**Nph, GEO09167p1 in Drosophila melanogaster**

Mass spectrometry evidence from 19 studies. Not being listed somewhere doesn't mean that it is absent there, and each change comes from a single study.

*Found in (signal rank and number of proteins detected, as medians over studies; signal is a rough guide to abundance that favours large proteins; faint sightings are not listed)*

* embryo [rank 160 of 1600 (1 study)]
* S2R+ cells [rank 270 of 4200 (1 study)]
* S2 cells (Drosophila melanogaster with Cricket paralysis virus) [rank 180 of 1400 (1 study)]
* S2 cells [rank 230 of 1400 (1 study)]
* testis [rank 640 of 5700 (1 study)]
* prepupa [rank 1100 of 6900 (1 study)]
* male accessory gland [rank 620 of 1500 (1 study)]
* larva [rank 1300 of 5100 (2 studies, 590 to 2000)]
* midgut [rank 1000 of 2400 (1 study)]
* head [rank 1600 of 5300 (3 studies, 1200 to 1700)]
* flight muscle [rank 1200 of 2200 (1 study)]

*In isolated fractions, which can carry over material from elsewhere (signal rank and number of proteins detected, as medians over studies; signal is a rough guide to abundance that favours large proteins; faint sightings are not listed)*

* L2-4 cells, soluble nuclear extract [rank 54 of 3800 (1 study)]
* L2-4 cells, chromatin [rank 81 of 3400 (1 study)]
* L2-4 cells, final pellet [rank 91 of 3300 (1 study)]
* L2-4 cells, cytoplasm [rank 120 of 3300 (1 study)]
* L2-4 cells, membranes [rank 130 of 3900 (1 study)]
* embryo, nuclear matrix [rank 260 of 1300 (1 study)]
* brain, mitochondria [rank 420 of 2000 (1 study)]
* S2 cells, lipid droplets [rank 650 of 4100 (1 study)]
* embryo, nucleus [rank 1000 of 3600 (1 study)]

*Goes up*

* dissected guts of adult male Drosophila melanogaster | P. entomophila infection (6 h) vs uninfected | 1.5x (n=5)
* dissected guts of adult male Drosophila melanogaster | P. entomophila infection (16 h) vs uninfected | 2.5x (n=5)
* dissected guts of adult female Drosophila melanogaster | P. entomophila infection (16 h) vs uninfected | 4x (n=5)

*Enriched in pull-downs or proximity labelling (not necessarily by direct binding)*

* oligo-dT polyA+ RNA pull-downs from Drosophila S2 cells | formaldehyde crosslinked vs non-crosslinked | quantified only in FA (n=3)